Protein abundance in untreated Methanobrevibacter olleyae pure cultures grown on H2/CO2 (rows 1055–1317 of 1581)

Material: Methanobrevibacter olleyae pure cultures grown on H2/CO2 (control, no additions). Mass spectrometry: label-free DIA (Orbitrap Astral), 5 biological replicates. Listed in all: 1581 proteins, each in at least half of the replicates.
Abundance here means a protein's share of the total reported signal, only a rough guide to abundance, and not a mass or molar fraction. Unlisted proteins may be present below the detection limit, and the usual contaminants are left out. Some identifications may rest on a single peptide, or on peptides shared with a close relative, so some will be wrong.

| Gene name | Name | Amount (ppm) |
| --- | --- | --- |
| YLM1_0980 | DUF4013 domain-containing protein | 58 |
| SAMN02910297_00896 | Citrate synthase | 57 |
| SAMN02910297_00787 | Methyltransferase domain-containing protein | 57 |
| SAMN02910297_01312 | Uncharacterized protein | 57 |
| SAMN02910297_00062 | Methanogeneis marker protein 7 | 57 |
| YLM1_0996 | tRNA intron endonuclease EndA | 57 |
| SAMN02910297_00067 | Flavodoxin | 57 |
| SAMN02910297_01592 | DUF447 family protein | 56 |
| topA | DNA topoisomerase 1 | 56 |
| SAMN02910297_00672 | Phosphoesterase | 56 |
| SAMN02910297_01107 | Uncharacterized protein | 55 |
| SAMN02910297_00375 | Na+/H+ antiporter NhaC | 55 |
| SAMN02910297_01040 | Uncharacterized protein | 55 |
| SAMN02910297_01781 | CRISPR system Cms protein Csm5 | 55 |
| SAMN02910297_00028 | Uncharacterized protein | 55 |
| pelA | Protein pelota homolog | 55 |
| SAMN02910297_01195 | Anaerobic ribonucleoside-triphosphate reductase activating protein | 55 |
| E7Z75_04670 | 2-oxoacid:ferredoxin oxidoreductase subunit gamma | 54 |
| SAMN02910297_00714 | Uncharacterized protein | 54 |
| YLM1_0557 | Flavoprotein HI0933 family | 53 |
| SAMN02910297_01388 | UPF0284 protein SAMN02910297_01388 | 53 |
| YLM1_0286 | PIN domain-containing protein | 53 |
| SAMN02910297_01387 | Probable bifunctional tRNA threonylcarbamoyladenosine biosynthesis protein | 53 |
| SAMN02910297_00077 | 2-phosphosulfolactate phosphatase | 53 |
| SAMN02910297_00398 | Chorismate lyase | 52 |
| SAMN02910297_01173 | Uncharacterized protein | 52 |
| SAMN02910297_01721 | UDP-N-acetylglucosamine 2-epimerase | 52 |
| YLM1_0737 | Uncharacterized protein | 52 |
| alaS | Alanine--tRNA ligase | 51 |
| SAMN02910297_01319 | Biopolymer transport protein ExbB/TolQ | 51 |
| tmk | Probable thymidylate kinase | 51 |
| YLM1_1259 | Uncharacterized protein | 51 |
| SAMN02910297_00340 | Secondary thiamine-phosphate synthase enzyme | 51 |
| YLM1_0023 | Adhesin-like protein | 51 |
| SAMN02910297_00742 | Schlafen group 3-like DNA/RNA helicase domain-containing protein | 51 |
| YLM1_0363 | Hydrolase TatD family | 51 |
| YLM1_1645 | RNA-binding S1 domain-containing protein | 51 |
| YLM1_0877 | Methanogeneis marker protein 16 | 51 |
| SAMN02910297_00115 | Energy-converting hydrogenase B subunit O | 50 |
| SAMN02910297_01764 | Oxidoreductase aldo/keto reductase family | 50 |
| SAMN02910297_00954 | 4-oxalocrotonate tautomerase | 50 |
| SAMN02910297_00476 | TPR repeat-containing protein | 50 |
| SAMN02910297_00858 | Archaetidylinositol phosphate synthase | 49 |
| E7Z75_05650 | Radical SAM protein | 49 |
| SAMN02910297_00589 | dTDP-4-dehydrorhamnose reductase | 49 |
| SAMN02910297_01549 | Nitrogen regulatory protein P-II GlnK | 49 |
| SAMN02910297_01222 | Energy-converting hydrogenase A subunit R | 49 |
| YLM1_0230 | Cytidyltransferase-related domain-containing protein | 48 |
| arfB | 2-amino-5-formylamino-6-ribosylaminopyrimidin-4(3H)-one 5'-monophosphate deformylase | 48 |
| SAMN02910297_01393 | Restriction endonuclease | 48 |
| SAMN02910297_00078 | Pheromone shutdown-related protein TraB | 48 |
| SAMN02910297_00045 | GTP:adenosylcobinamide-phosphate guanylyltransferase CobY | 48 |
| SAMN02910297_00715 | NAD-dependent epimerase/dehydratase | 48 |
| SAMN02910297_00354 | Serine acetyltransferase | 48 |
| SAMN02910297_01586 | Uncharacterized protein | 47 |
| SAMN02910297_01628 | PIN domain-containing protein | 47 |
| SAMN02910297_01274 | 2,4-dienoyl-CoA reductase | 47 |
| leuC | 3-isopropylmalate dehydratase large subunit | 46 |
| SAMN02910297_01041 | DtxR family transcriptional regulator, Mn-dependent transcriptional regulator | 46 |
| rnz | Ribonuclease Z | 46 |
| mre11 | DNA double-strand break repair protein Mre11 | 46 |
| SAMN02910297_00161 | Amino acid ABC transporter ATP-binding protein | 46 |
| YLM1_1838 | Pyridoxamine 5'-phosphate oxidase family protein | 46 |
| SAMN02910297_00488 | Superfamily I DNA and/or RNA helicase | 46 |
| SAMN02910297_00559 | Uncharacterized protein | 46 |
| E7Z75_00535 | Big-1 domain-containing protein | 45 |
| hel308 | ATP-dependent DNA helicase Hel308 | 45 |
| SAMN02910297_01436 | tRNA-guanine family transglycosylase | 45 |
| SAMN02910297_00685 | Precorrin-8X methylmutase /cobalt-precorrin 8 methylmutase | 45 |
| SAMN02910297_01456 | Glycosyltransferase involved in cell wall bisynthesis | 45 |
| mcrA | Methyl-coenzyme M reductase subunit alpha | 44 |
| YLM1_1659 | PHP domain-containing protein | 44 |
| htpX | Protease HtpX homolog | 44 |
| rsmA | Probable ribosomal RNA small subunit methyltransferase A | 44 |
| SAMN02910297_00961 | Biotin synthase | 44 |
| SAMN02910297_01054 | DNA-binding transcriptional regulator, MarR family | 44 |
| metXA | Homoserine O-acetyltransferase | 44 |
| YLM1_1147 | Glycosyl transferase GT4 family | 44 |
| SAMN02910297_00449 | Membrane domain of glycerophosphoryl diester phosphodiesterase | 44 |
| E7Z75_02880 | Uncharacterized protein | 44 |
| SAMN02910297_00543 | DUF2299 domain-containing protein | 44 |
| SAMN02910297_01069 | Amidohydrolase | 43 |
| SAMN02910297_00173 | ATPase | 43 |
| cbiA | Cobyrinate a,c-diamide synthase | 43 |
| hypB | Hydrogenase nickel incorporation protein HypB | 43 |
| SAMN02910297_00436 | DNA-binding transcriptional regulator, LysR family | 43 |
| SAMN02910297_00591 | dTDP-4-dehydrorhamnose 3,5-epimerase | 43 |
| bioW | 6-carboxyhexanoate--CoA ligase | 43 |
| coaBC | Coenzyme A biosynthesis bifunctional protein CoaBC | 42 |
| SAMN02910297_01824 | Zinc-ribbon domain-containing protein | 42 |
| SAMN02910297_01455 | Glycosyltransferase involved in cell wall bisynthesis | 42 |
| SAMN02910297_01032 | ABC transporter permease protein | 42 |
| SAMN02910297_00388 | GTP-binding protein | 42 |
| YLM1_0307 | PP-loop family protein | 41 |
| YLM1_1539 | formate dehydrogenase (coenzyme F420) | 41 |
| SAMN02910297_00242 | Predicted metal-binding protein | 41 |
| SAMN02910297_00228 | Biopolymer transport protein ExbB | 41 |
| SAMN02910297_01506 | 8-amino-7-ketopelargonate synthase | 41 |
| taw1 | S-adenosyl-L-methionine-dependent tRNA 4-demethylwyosine synthase | 41 |
| SAMN02910297_01661 | 8-oxo-dGTP diphosphatase | 41 |
| YLM1_0101 | Uncharacterized protein | 41 |
| SAMN02910297_00962 | Hmd co-occurring protein HcgB | 41 |
| cbiT | Probable cobalt-precorrin-6B C(15)-methyltransferase (decarboxylating) | 41 |
| trm1 | tRNA (guanine(26)-N(2))-dimethyltransferase | 40 |
| SAMN02910297_00106 | prephenate dehydratase | 40 |
| SAMN02910297_01245 | Aminotransferase | 40 |
| E7Z75_08525 | Acetolactate synthase | 40 |
| SAMN02910297_00222 | Archaetidylserine synthase | 40 |
| SAMN02910297_00752 | HxlR family transcriptional regulator | 40 |
| SAMN02910297_00776 | Transposase | 40 |
| SAMN02910297_00526 | 4Fe-4S dicluster domain-containing protein | 40 |
| SAMN02910297_01665 | Uncharacterized protein | 40 |
| SAMN02910297_00308 | formate dehydrogenase (coenzyme F420) | 39 |
| YLM1_0221 | protein adenylyltransferase | 39 |
| SAMN02910297_00876 | 3-hexulose-6-phosphate synthase | 39 |
| SAMN02910297_01317 | Uncharacterized protein | 39 |
| YLM1_1422 | DNA polymerase | 39 |
| SAMN02910297_01073 | Anthranilate synthase component 1 | 39 |
| YLM1_0872 | Glycosyl transferase GT4 family | 39 |
| E7Z75_04020 | GNAT family N-acetyltransferase | 39 |
| YLM1_0385 | ATPase | 39 |
| YLM1_0492 | Adhesin-like protein | 39 |
| aroA | 3-phosphoshikimate 1-carboxyvinyltransferase | 39 |
| SAMN02910297_01119 | Uncharacterized protein | 38 |
| YLM1_0619 | Glycosyl transferase GT2 family | 38 |
| YLM1_1327 | CMP-N-acetylneuraminic acid synthetase NeuA | 38 |
| SAMN02910297_00165 | DUF2117 domain-containing protein | 38 |
| SAMN02910297_00466 | Uncharacterized protein | 38 |
| SAMN02910297_01482 | UPF0305 protein SAMN02910297_01482 | 37 |
| hacB | Methanogen homoaconitase small subunit | 37 |
| SAMN02910297_01381 | Uncharacterized protein | 37 |
| YLM1_1684 | Uncharacterized protein | 37 |
| SAMN02910297_00859 | L-threonylcarbamoyladenylate synthase | 37 |
| SAMN02910297_01268 | GTP-binding protein | 37 |
| SAMN02910297_01602 | HD domain-containing protein | 37 |
| mutS2 | DNA-binding protein MutS2 | 36 |
| radB | DNA repair and recombination protein RadB | 36 |
| rpl39e | Large ribosomal subunit protein eL39 | 36 |
| SAMN02910297_00370 | Uncharacterized protein | 36 |
| SAMN02910297_01788 | Tetratricopeptide repeat-containing protein | 36 |
| SAMN02910297_01779 | DNA repair protein | 35 |
| SAMN02910297_00654 | Mechanosensitive ion channel | 35 |
| E7Z75_08055 | DUF447 family protein | 35 |
| SAMN02910297_00183 | Adhesin-like protein with PMBR domain protein | 35 |
| YLM1_0790 | Uncharacterized protein | 35 |
| YLM1_0694 | CRISPR system Cms protein Csm4 | 35 |
| rfbB | dTDP-glucose 4,6-dehydratase | 35 |
| SAMN02910297_01097 | AMP-binding enzyme | 35 |
| pdxT | Pyridoxal 5'-phosphate synthase subunit PdxT | 34 |
| YLM1_0245 | Peptidase U32 family | 34 |
| SAMN02910297_01740 | tRNA U34 5-methylaminomethyl-2-thiouridine-forming methyltransferase MnmC | 34 |
| SAMN02910297_00551 | 8-oxo-dGTP diphosphatase | 34 |
| SAMN02910297_01558 | Carbohydrate kinase PfkB family | 34 |
| SAMN02910297_01677 | Release factor glutamine methyltransferase | 34 |
| E7Z75_07275 | Pyruvate synthase subunit beta | 34 |
| SAMN02910297_00477 | Mrr N-terminal domain-containing protein | 34 |
| SAMN02910297_01700 | Protein-S-isoprenylcysteine O-methyltransferase Ste14 | 34 |
| E7Z75_02350 | Uncharacterized protein | 33 |
| YLM1_0148 | RNA-binding protein | 33 |
| SAMN02910297_00307 | Formate dehydrogenase alpha subunit FdhA | 33 |
| SAMN02910297_00727 | Transcriptional regulator | 33 |
| YLM1_0302 | Amidohydrolase | 32 |
| SAMN02910297_01759 | DNA-binding transcriptional regulator, MarR family | 32 |
| SAMN02910297_01484 | PHP domain-containing protein | 32 |
| SAMN02910297_00406 | Transcriptional repressor of nif and glnA operons NrpR | 32 |
| SAMN02910297_00471 | Putative asparagine synthetase [glutamine-hydrolyzing] | 32 |
| SAMN02910297_00957 | Phospho-N-acetylmuramoyl-pentapeptide-transferase | 32 |
| E7Z75_03065 | DUF4391 domain-containing protein | 32 |
| YLM1_0669 | ATP-binding protein | 32 |
| SAMN02910297_01137 | Glycyl-radical enzyme activating protein | 32 |
| SAMN02910297_01255 | Adhesin-like protein | 32 |
| SAMN02910297_00288 | Oligosaccharide repeat unit polymerase | 32 |
| SAMN02910297_01158 | 2,4-dienoyl-CoA reductase | 31 |
| E7Z75_03245 | Peptidyl-prolyl cis-trans isomerase | 31 |
| YLM1_1683 | Molybdate/tungstate import ATP-binding protein WtpC | 31 |
| SAMN02910297_01025 | Probable Brix domain-containing ribosomal biogenesis protein | 31 |
| rnp1 | Ribonuclease P protein component 1 | 31 |
| secG | Preprotein translocase subunit SecG | 31 |
| E7Z75_04265 | SHOCT domain-containing protein | 31 |
| E7Z75_05300 | formate dehydrogenase (coenzyme F420) | 31 |
| SAMN02910297_00025 | tRNA (cytidine(56)-2'-O)-methyltransferase | 31 |
| SAMN02910297_01796 | Predicted nucleic acid-binding protein, contains Zn-ribbon domain | 31 |
| aroE | Shikimate dehydrogenase (NADP(+)) | 31 |
| SAMN02910297_00932 | Adenosylcobinamide amidohydrolase | 30 |
| E7Z75_00740 | MATE family efflux transporter | 30 |
| E7Z75_04400 | DEAD/DEAH box helicase | 30 |
| SAMN02910297_01414 | Transcriptional regulator | 30 |
| SAMN02910297_01406 | Uncharacterized protein | 30 |
| SAMN02910297_00142 | Uncharacterized protein | 30 |
| SAMN02910297_00732 | PH domain-containing protein | 30 |
| SAMN02910297_01419 | 4Fe-4S ferredoxin | 30 |
| SAMN02910297_00371 | Acetolactate synthase large subunit IlvB | 29 |
| YLM1_1650 | Hexapeptide-repeat containing acetyltransferase | 29 |
| YLM1_0871 | Uncharacterized protein | 29 |
| SAMN02910297_01801 | Glycosyl transferase GT2 family | 29 |
| SAMN02910297_01579 | Uncharacterized protein | 29 |
| SAMN02910297_00733 | Geranylgeranyl reductase family | 29 |
| YLM1_0107 | ATPase | 29 |
| E7Z75_06640 | Aldo/keto reductase | 28 |
| SAMN02910297_00525 | Uncharacterized protein | 28 |
| SAMN02910297_00143 | Transposase | 28 |
| mvk | Mevalonate kinase | 28 |
| SAMN02910297_01104 | Adhesin-like protein | 28 |
| E7Z75_02105 | TIGR00269 family protein | 28 |
| cbiD | Cobalt-precorrin-5B C(1)-methyltransferase | 28 |
| YLM1_0638 | Adhesin-like protein | 28 |
| YLM1_0372 | Glutamine--fructose-6-phosphate aminotransferase [isomerizing] | 28 |
| SAMN02910297_01121 | Hydrolase TatD family | 28 |
| E7Z75_01465 | DUF2099 family protein | 27 |
| thiL | Thiamine-monophosphate kinase | 27 |
| SAMN02910297_01140 | Glycosyl transferase GT2 family | 27 |
| YLM1_0784 | Uncharacterized protein | 27 |
| YLM1_0670 | Uncharacterized protein | 27 |
| SAMN02910297_00035 | Predicted nucleotidyltransferase | 26 |
| SAMN02910297_00633 | 4Fe-4S binding domain-containing protein | 26 |
| SAMN02910297_00899 | 2-methylcitrate dehydratase PrpD | 26 |
| YLM1_1206 | SIR2 family protein | 26 |
| SAMN02910297_00292 | DUF354 domain-containing protein | 26 |
| YLM1_0545 | Methanogeneis marker protein 4 | 26 |
| SAMN02910297_01752 | YgjP-like metallopeptidase domain-containing protein | 26 |
| YLM1_1319 | non-specific serine/threonine protein kinase | 26 |
| SAMN02910297_01475 | Heterodisulfide reductase subunit C | 26 |
| SAMN02910297_00822 | Cell wall biosynthesis protein | 26 |
| truD | Probable tRNA pseudouridine synthase D | 26 |
| nop10 | Ribosome biogenesis protein Nop10 | 25 |
| YLM1_1199 | Cell wall biosynthesis protein Mur ligase family | 25 |
| YLM1_1533 | Succinylglutamate desuccinylase/Aspartoacylase catalytic domain-containing protein | 25 |
| SAMN02910297_00564 | DNA-binding transcriptional regulator, MarR family | 25 |
| YLM1_0293 | RNA methyltransferase TrmH family | 25 |
| hjc | Crossover junction endodeoxyribonuclease Hjc | 25 |
| polB | DNA polymerase II small subunit | 25 |
| SAMN02910297_00341 | DUF3781 domain-containing protein | 25 |
| SAMN02910297_00493 | Molybdenum cofactor cytidylyltransferase | 25 |
| SAMN02910297_00027 | Fumarate hydratase FumA | 25 |
| YLM1_1790 | Adhesin-like protein | 25 |
| SAMN02910297_01557 | Glutathione reductase (NADPH) | 24 |
| SAMN02910297_01400 | DNA-binding transcriptional regulator, MarR family | 24 |
| SAMN02910297_01320 | DUF2149 domain-containing protein | 24 |
| E7Z75_05460 | DUF1611 domain-containing protein | 24 |
| SAMN02910297_00830 | HD domain-containing protein | 24 |
| SAMN02910297_00510 | 16S rRNA aminocarboxypropyltransferase | 24 |
| SAMN02910297_01321 | TIGR04076 family protein | 24 |
| YLM1_0706 | Integrase family protein | 24 |
| YLM1_0689 | ATPase | 23 |
| SAMN02910297_01192 | OB-fold nucleic acid binding domain-containing protein | 23 |
| E7Z75_09835 | Sugar O-acetyltransferase | 23 |
| secE | Protein translocase subunit SecE | 23 |
| SAMN02910297_01194 | Flp pilus assembly protein TadD, contains TPR repeats | 23 |
| YLM1_0310 | Xaa-Pro aminopeptidase | 23 |
| YLM1_1221 | NADPH-dependent FMN reductase | 23 |
| SAMN02910297_01227 | Energy-converting hydrogenase A subunit N | 23 |
| SAMN02910297_01751 | ATP-dependent DNA helicase | 23 |
| SAMN02910297_01064 | Uncharacterized protein | 22 |
| SAMN02910297_01707 | 3-hydroxybutyryl-CoA dehydrogenase | 22 |
| SAMN02910297_00560 | Archaeal ATPase | 22 |
| E7Z75_09055 | Ni-sirohydrochlorin a,c-diamide reductive cyclase catalytic subunit | 22 |
| SAMN02910297_01074 | anthranilate synthase | 22 |
| rlmE | Ribosomal RNA large subunit methyltransferase E | 22 |
| E7Z75_04820 | Metal-sensing transcriptional repressor | 22 |
| uvrC | UvrABC system protein C | 22 |
| YLM1_0386 | CRISPR-associated endoribonuclease | 22 |
| bioA | Adenosylmethionine-8-amino-7-oxononanoate aminotransferase | 22 |
| secF | Protein-export membrane protein SecF | 22 |